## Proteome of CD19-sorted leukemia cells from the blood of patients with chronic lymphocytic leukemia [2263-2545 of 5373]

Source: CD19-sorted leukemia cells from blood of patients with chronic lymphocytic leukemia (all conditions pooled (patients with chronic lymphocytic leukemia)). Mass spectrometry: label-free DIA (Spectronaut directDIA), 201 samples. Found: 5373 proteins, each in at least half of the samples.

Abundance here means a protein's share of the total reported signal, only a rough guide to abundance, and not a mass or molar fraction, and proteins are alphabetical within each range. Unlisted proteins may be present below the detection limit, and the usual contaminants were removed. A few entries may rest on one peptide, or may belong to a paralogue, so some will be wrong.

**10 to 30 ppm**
Gene,Protein id,Protein name
A1BG,P04217,Alpha-1B-glycoprotein
ABAT,P80404,"4-aminobutyrate aminotransferase, mitochondrial"
ACAD10,Q6JQN1,Acyl-CoA dehydrogenase family member 10
ACAP2,Q15057,"Arf-GAP with coiled-coil, ANK repeat and PH domain-containing protein 2"
ADSL,P30566,Adenylosuccinate lyase
AGPS,O00116,"Alkyldihydroxyacetonephosphate synthase, peroxisomal"
AHCTF1,Q8WYP5,Protein ELYS
AK1,P00568,Adenylate kinase isoenzyme 1
AKAP13,Q12802,A-kinase anchor protein 13
AKAP8L,Q9ULX6,A-kinase anchor protein 8-like
ALAD,P13716,Delta-aminolevulinic acid dehydratase
ALG2,Q9H553,"Alpha-1,3/1,6-mannosyltransferase ALG2"
ALG5,Q9Y673,Dolichyl-phosphate beta-glucosyltransferase
ANKRD13A,Q8IZ07,Ankyrin repeat domain-containing protein 13A
AP2S1,P53680,AP-2 complex subunit sigma
AP3M1,Q9Y2T2,AP-3 complex subunit mu-1
AP3S1,Q92572,AP-3 complex subunit sigma-1
ARFIP1,P53367,Arfaptin-1
ARHGEF18,Q6ZSZ5,Rho guanine nucleotide exchange factor 18
ARID1A,O14497,AT-rich interactive domain-containing protein 1A
ATP6V1E1,P36543,V-type proton ATPase subunit E 1
ATP6V1F,Q16864,V-type proton ATPase subunit F
ATXN2L,Q8WWM7,Ataxin-2-like protein
BACH2,Q9BYV9,Transcription regulator protein BACH2
BAG2,O95816,BAG family molecular chaperone regulator 2
BCAS2,O75934,Pre-mRNA-splicing factor SPF27
BCKDHB,P21953,"2-oxoisovalerate dehydrogenase subunit beta, mitochondrial"
BIN3,Q9NQY0,Bridging integrator 3
BLOC1S2,Q6QNY1,Biogenesis of lysosome-related organelles complex 1 subunit 2
BNIP1,Q12981,Vesicle transport protein SEC20
BOP1,Q14137,Ribosome biogenesis protein BOP1
BRCC3,P46736,Lys-63-specific deubiquitinase BRCC36
BRI3BP,Q8WY22,BRI3-binding protein
BRMS1,Q9HCU9,Breast cancer metastasis-suppressor 1
C12orf10,C12orf10,chromosome 12 open reading frame 10
C4BPA,P04003,C4b-binding protein alpha chain
CARM1,Q86X55,Histone-arginine methyltransferase CARM1
CASP3,P42574,Caspase-3
CCDC22,O60826,Coiled-coil domain-containing protein 22
CCDC9,Q9Y3X0,Coiled-coil domain-containing protein 9
CD101,Q93033,Immunoglobulin superfamily member 2
CD99,P14209,CD99 antigen
CDC73,Q6P1J9,Parafibromin
CHERP,Q8IWX8,Calcium homeostasis endoplasmic reticulum protein
CHMP1A,Q9HD42,Charged multivesicular body protein 1a
CHORDC1,Q9UHD1,Cysteine and histidine-rich domain-containing protein 1
CHST2,Q9Y4C5,Carbohydrate sulfotransferase 2
CKAP5,Q14008,Cytoskeleton-associated protein 5
CNOT2,Q9NZN8,CCR4-NOT transcription complex subunit 2
CPOX,P36551,"Oxygen-dependent coproporphyrinogen-III oxidase, mitochondrial"
CPSF3,Q9UKF6,Cleavage and polyadenylation specificity factor subunit 3
CPT2,P23786,"Carnitine O-palmitoyltransferase 2, mitochondrial"
CSDE1,O75534,Cold shock domain-containing protein E1
CSNK2A2,P19784,Casein kinase II subunit alpha'
CTSC,P53634,Dipeptidyl peptidase 1
CWC15,Q9P013,Spliceosome-associated protein CWC15 homolog
CWC22,Q9HCG8,Pre-mRNA-splicing factor CWC22 homolog
DCTN1,Q14203,Dynactin subunit 1
DCUN1D5,Q9BTE7,DCN1-like protein 5
DDX50,Q9BQ39,ATP-dependent RNA helicase DDX50
DFFA,O00273,DNA fragmentation factor subunit alpha
DGLUCY,Q7Z3D6,"D-glutamate cyclase, mitochondrial"
DHCR7,Q9UBM7,7-dehydrocholesterol reductase
DHRS1,Q96LJ7,Dehydrogenase/reductase SDR family member 1
DIMT1,Q9UNQ2,Dimethyladenosine transferase
DMAC2,Q9NW81,Distal membrane-arm assembly complex protein 2
DNAJB6,O75190,DnaJ homolog subfamily B member 6
DOK3,Q7L591,Docking protein 3
EEA1,Q15075,Early endosome antigen 1
EHD4,Q9H223,EH domain-containing protein 4
EIF2A,Q9BY44,Eukaryotic translation initiation factor 2A
EIF2AK2,P19525,"Interferon-induced, double-stranded RNA-activated protein kinase"
EIF2B1,Q14232,Translation initiation factor eIF2B subunit alpha
ELOVL5,Q9NYP7,Very long chain fatty acid elongase 5
EMC1,Q8N766,ER membrane protein complex subunit 1
EML3,Q32P44,Echinoderm microtubule-associated protein-like 3
ENSA,O43768,Alpha-endosulfine
ENTPD1,P49961,Ectonucleoside triphosphate diphosphohydrolase 1
ERI3,O43414,ERI1 exoribonuclease 3
EXOC4,Q96A65,Exocyst complex component 4
EXOG,Q9Y2C4,"Nuclease EXOG, mitochondrial"
EXOSC4,Q9NPD3,Exosome complex component RRP41
EXOSC7,Q15024,Exosome complex component RRP42
FAM210A,Q96ND0,Protein FAM210A
FCER2,P06734,Low affinity immunoglobulin epsilon Fc receptor
FGD2,Q7Z6J4,"FYVE, RhoGEF and PH domain-containing protein 2"
GAK,O14976,Cyclin-G-associated kinase
GALK1,P51570,Galactokinase
GALM,Q96C23,Galactose mutarotase
GATM,P50440,"Glycine amidinotransferase, mitochondrial"
GFER,P55789,FAD-linked sulfhydryl oxidase ALR
GLB1,P16278,Beta-galactosidase
GMIP,Q9P107,GEM-interacting protein
GNAZ,P19086,Guanine nucleotide-binding protein G(z) subunit alpha
GOLPH3,Q9H4A6,Golgi phosphoprotein 3
GTF2F2,P13984,General transcription factor IIF subunit 2
GUSB,P08236,Beta-glucuronidase
HAS2,Q92819,Hyaluronan synthase 2
HDDC2,Q7Z4H3,5'-deoxynucleotidase HDDC2
HIRA,P54198,Protein HIRA
HK3,P52790,Hexokinase-3
HSDL1,Q3SXM5,Inactive hydroxysteroid dehydrogenase-like protein 1
ICAM2,P13598,Intercellular adhesion molecule 2
IKBKG,Q9Y6K9,NF-kappa-B essential modulator
IMP3,Q9NV31,U3 small nucleolar ribonucleoprotein protein IMP3
IPO7,O95373,Importin-7
IRF9,Q00978,Interferon regulatory factor 9
ITGAM,P11215,Integrin alpha-M
ITPR1,Q14643,"Inositol 1,4,5-trisphosphate-gated calcium channel ITPR1"
KIF2A,O00139,Kinesin-like protein KIF2A
KTN1,Q86UP2,Kinectin
LAMTOR2,Q9Y2Q5,Ragulator complex protein LAMTOR2
LANCL2,Q9NS86,LanC-like protein 2
LNPK,Q9C0E8,Endoplasmic reticulum junction formation protein lunapark
LPCAT3,Q6P1A2,Lysophospholipid acyltransferase 5
LRBA,P50851,Lipopolysaccharide-responsive and beige-like anchor protein
LSM12,Q3MHD2,Protein LSM12
LYPLAL1,Q5VWZ2,Lysophospholipase-like protein 1
LYRM4,Q9HD34,LYR motif-containing protein 4
LYSMD2,Q8IV50,LysM and putative peptidoglycan-binding domain-containing protein 2
MAD1L1,Q9Y6D9,Mitotic spindle assembly checkpoint protein MAD1
MAGOH,P61326,Protein mago nashi homolog
MAK16,Q9BXY0,Protein MAK16 homolog
MAP2K3,P46734,Dual specificity mitogen-activated protein kinase kinase 3
MBD1,Q9UIS9,Methyl-CpG-binding domain protein 1
MBD2,Q9UBB5,Methyl-CpG-binding domain protein 2
MECR,Q9BV79,"Enoyl-[acyl-carrier-protein] reductase, mitochondrial"
METAP2,P50579,Methionine aminopeptidase 2
MIER1,Q8N108,Mesoderm induction early response protein 1
MMUT,P22033,"Methylmalonyl-CoA mutase, mitochondrial"
MOB2,Q70IA6,MOB kinase activator 2
MRPL13,Q9BYD1,Large ribosomal subunit protein uL13m
MRPL4,Q9BYD3,Large ribosomal subunit protein uL4m
MRPL41,Q8IXM3,Large ribosomal subunit protein mL41
MRPL43,Q8N983,Large ribosomal subunit protein mL43
MRPL46,Q9H2W6,Large ribosomal subunit protein mL46
MRPL47,Q9HD33,Large ribosomal subunit protein uL29m
MRPL49,Q13405,Large ribosomal subunit protein mL49
MRPS18B,Q9Y676,Small ribosomal subunit protein mS40
MRPS23,Q9Y3D9,Small ribosomal subunit protein mS23
MRPS27,Q92552,Small ribosomal subunit protein mS27
NAA15,Q9BXJ9,"N-alpha-acetyltransferase 15, NatA auxiliary subunit"
NACC1,Q96RE7,Nucleus accumbens-associated protein 1
NARS2,Q96I59,Asparaginyl-tRNA synthetase
NBN,O60934,Nibrin
NCBP3,Q53F19,Nuclear cap-binding protein subunit 3
NDRG1,Q92597,Protein NDRG1
NDUFAB1,O14561,"Acyl carrier protein, mitochondrial"
NFU1,Q9UMS0,"NFU1 iron-sulfur cluster scaffold homolog, mitochondrial"
NHEJ1,Q9H9Q4,Non-homologous end-joining factor 1
NLN,Q9BYT8,"Neurolysin, mitochondrial"
NOC3L,Q8WTT2,Nucleolar complex protein 3 homolog
NOL9,Q5SY16,Polynucleotide 5'-hydroxyl-kinase NOL9
NSDHL,Q15738,"Sterol-4-alpha-carboxylate 3-dehydrogenase, decarboxylating"
NUDT19,A8MXV4,Acyl-coenzyme A diphosphatase NUDT19
NUDT3,O95989,Diphosphoinositol polyphosphate phosphohydrolase 1
NUP160,Q12769,Nuclear pore complex protein Nup160
NUP58,Q9BVL2,Nucleoporin p58/p45
OPA3,Q9H6K4,Optic atrophy 3 protein
OXA1L,Q15070,Mitochondrial inner membrane protein OXA1L
PAPOLA,P51003,Poly(A) polymerase alpha
PAPSS1,O43252,Bifunctional 3'-phosphoadenosine 5'-phosphosulfate synthase 1
PCBD2,Q9H0N5,Pterin-4-alpha-carbinolamine dehydratase 2
PDCD11,Q14690,Protein RRP5 homolog
PDLIM2,Q96JY6,PDZ and LIM domain protein 2
PEPD,P12955,Xaa-Pro dipeptidase
PFKM,P08237,"ATP-dependent 6-phosphofructokinase, muscle type"
PGK2,P07205,Phosphoglycerate kinase 2
PHF3,Q92576,PHD finger protein 3
PHIP,Q8WWQ0,PH-interacting protein
PHYKPL,Q8IUZ5,5-phosphohydroxy-L-lysine phospho-lyase
PIK3C3,Q8NEB9,Phosphatidylinositol 3-kinase catalytic subunit type 3
PIK3CD,O00329,"Phosphatidylinositol 4,5-bisphosphate 3-kinase catalytic subunit delta isoform"
PKN1,Q16512,Serine/threonine-protein kinase N1
PLRG1,O43660,Pleiotropic regulator 1
PNKP,Q96T60,Bifunctional polynucleotide phosphatase/kinase
POLE3,Q9NRF9,DNA polymerase epsilon subunit 3
POLR2D,O15514,DNA-directed RNA polymerase II subunit RPB4
PPHLN1,Q8NEY8,Periphilin-1
PPP1R10,Q96QC0,Serine/threonine-protein phosphatase 1 regulatory subunit 10
PPP4R2,Q9NY27,Serine/threonine-protein phosphatase 4 regulatory subunit 2
PPT1,P50897,Palmitoyl-protein thioesterase 1
PPWD1,Q96BP3,Peptidylprolyl isomerase domain and WD repeat-containing protein 1
PRCC,Q92733,Proline-rich protein PRCC
PRCP,P42785,Lysosomal Pro-X carboxypeptidase
PRDM2,Q13029,PR domain zinc finger protein 2
PRKAA1,Q13131,5'-AMP-activated protein kinase catalytic subunit alpha-1
PRRC1,Q96M27,Protein PRRC1
PRRC2C,Q9Y520,Protein PRRC2C
PSTPIP1,O43586,Proline-serine-threonine phosphatase-interacting protein 1
PTPN13,Q12923,Tyrosine-protein phosphatase non-receptor type 13
QRICH1,Q2TAL8,Transcriptional regulator QRICH1
QSOX2,Q6ZRP7,Sulfhydryl oxidase 2
RAB2B,Q8WUD1,Ras-related protein Rab-2B
RABEP2,Q9H5N1,Rab GTPase-binding effector protein 2
RABL6,Q3YEC7,Rab-like protein 6
RASGRP2,Q7LDG7,RAS guanyl-releasing protein 2
RASSF5,Q8WWW0,Ras association domain-containing protein 5
RBM26,Q5T8P6,RNA-binding protein 26
RBM42,Q9BTD8,RNA-binding protein 42
RBM4B,Q9BQ04,RNA-binding protein 4B
RBM5,P52756,RNA-binding protein 5
RBM6,P78332,RNA-binding protein 6
RDH13,Q8NBN7,Retinol dehydrogenase 13
REL,Q04864,Proto-oncogene c-Rel
RFC3,P40938,Replication factor C subunit 3
RFC5,P40937,Replication factor C subunit 5
RHOA,P61586,Transforming protein RhoA
RIDA,P52758,2-iminobutanoate/2-iminopropanoate deaminase
RMDN3,Q96TC7,Regulator of microtubule dynamics protein 3
ROCK1,Q13464,Rho-associated protein kinase 1
RP2,O75695,Protein XRP2
SAP130,Q9H0E3,Histone deacetylase complex subunit SAP130
SAR1B,Q9Y6B6,Small COPII coat GTPase SAR1B
SEC23A,Q15436,Protein transport protein Sec23A
SF3B5,Q9BWJ5,Splicing factor 3B subunit 5
SLC25A46,Q96AG3,Mitochondrial outer membrane protein SLC25A46
SLC3A2,P08195,Amino acid transporter heavy chain SLC3A2
SLC44A2,Q8IWA5,Choline transporter-like protein 2
SLC9A7,Q96T83,Sodium/hydrogen exchanger 7
SMARCC1,Q92922,SWI/SNF complex subunit SMARCC1
SMC6,Q96SB8,Structural maintenance of chromosomes protein 6
SP2,Q02086,Transcription factor Sp2
SPI1,P17947,Transcription factor PU.1
STAM,Q92783,Signal transducing adapter molecule 1
STAT3,P40763,Signal transducer and activator of transcription 3
STAT6,P42226,Signal transducer and activator of transcription 6
STRIP1,Q5VSL9,Striatin-interacting protein 1
STX5,Q13190,Syntaxin-5
STXBP3,O00186,Syntaxin-binding protein 3
SUDS3,Q9H7L9,Sin3 histone deacetylase corepressor complex component SDS3
SURF4,O15260,Surfeit locus protein 4
SYNE3,Q6ZMZ3,Nesprin-3
SYNRG,Q9UMZ2,Synergin gamma
SZRD1,Q7Z422,SUZ RNA-binding domain-containing
TAF10,Q12962,Transcription initiation factor TFIID subunit 10
TAMM41,Q96BW9,"Phosphatidate cytidylyltransferase, mitochondrial"
TBC1D17,Q9HA65,TBC1 domain family member 17
TBK1,Q9UHD2,Serine/threonine-protein kinase TBK1
TC2N,Q8N9U0,Tandem C2 domains nuclear protein
TCEAL3,Q969E4,Transcription elongation factor A protein-like 3
TES,Q9UGI8,Testin
THBS1,P07996,Thrombospondin-1
THOC5,Q13769,THO complex subunit 5
TIA1,P31483,Cytotoxic granule associated RNA binding protein TIA1
TIMM22,Q9Y584,Mitochondrial import inner membrane translocase subunit Tim22
TMA16,Q96EY4,Translation machinery-associated protein 16
TMED8,Q6PL24,Protein TMED8
TMEM192,Q8IY95,Transmembrane protein 192
TMLHE,Q9NVH6,"Trimethyllysine dioxygenase, mitochondrial"
TPP2,P29144,Tripeptidyl-peptidase 2
TPRKB,Q9Y3C4,EKC/KEOPS complex subunit TPRKB
TRAM1,Q15629,Translocating chain-associated membrane protein 1
TRAPPC2L,Q9UL33,Trafficking protein particle complex subunit 2-like protein
TRIM21,P19474,E3 ubiquitin-protein ligase TRIM21
TRIM25,Q14258,E3 ubiquitin/ISG15 ligase TRIM25
TRIM4,Q9C037,E3 ubiquitin-protein ligase TRIM4
TRNT1,Q96Q11,"CCA tRNA nucleotidyltransferase 1, mitochondrial"
TUBA1C,Q9BQE3,Tubulin alpha-1C chain
UBQLN4,Q9NRR5,Ubiquilin-4
UCHL3,P15374,Ubiquitin carboxyl-terminal hydrolase isozyme L3
UMPS,P11172,Uridine 5'-monophosphate synthase
UNC45A,Q9H3U1,Protein unc-45 homolog A
UNG,P13051,Uracil-DNA glycosylase
UQCC2,Q9BRT2,Ubiquinol-cytochrome c reductase complex assembly factor 2
USF1,P22415,Upstream stimulatory factor 1
USF2,Q15853,Upstream stimulatory factor 2
USP15,Q9Y4E8,Ubiquitin carboxyl-terminal hydrolase 15
USP47,Q96K76,Ubiquitin carboxyl-terminal hydrolase 47
UTP18,Q9Y5J1,U3 small nucleolar RNA-associated protein 18 homolog
VAMP3,Q15836,Vesicle-associated membrane protein 3
VEZF1,Q14119,Vascular endothelial zinc finger 1
VPS4A,Q9UN37,Vacuolar protein sorting-associated protein 4A
WARS2,Q9UGM6,"Tryptophan--tRNA ligase, mitochondrial"
WBP2,Q969T9,WW domain-binding protein 2
WDR37,Q9Y2I8,WD repeat-containing protein 37
WDR44,Q5JSH3,WD repeat-containing protein 44
XAB2,Q9HCS7,Pre-mRNA-splicing factor SYF1
ZNF219,Q9P2Y4,Zinc finger protein 219
ZNF22,P17026,Zinc finger protein 22
ZNF326,Q5BKZ1,DBIRD complex subunit ZNF326
ZPR1,O75312,Zinc finger protein ZPR1
ZW10,O43264,Centromere/kinetochore protein zw10 homolog